Title: Defa1 Alpha-defensin 1, Mus musculus

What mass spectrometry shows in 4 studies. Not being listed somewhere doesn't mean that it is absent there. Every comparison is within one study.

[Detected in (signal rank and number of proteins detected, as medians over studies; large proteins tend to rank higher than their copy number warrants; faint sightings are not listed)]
- cecal contents (microbial community with Mus musculus)  rank 36 of 1800 (1 study)
- Paneth cells (Mus musculus with Salmonella enterica)  rank 100 of 4600 (1 study)
- Paneth cells  rank 130 of 4600 (1 study)
- feces  rank 66 of 140 (1 study)

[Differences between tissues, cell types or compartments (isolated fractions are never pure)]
- Lgr5-high cells vs Lgr5-low cells [Mus musculus]: 6.3-fold higher (n=12)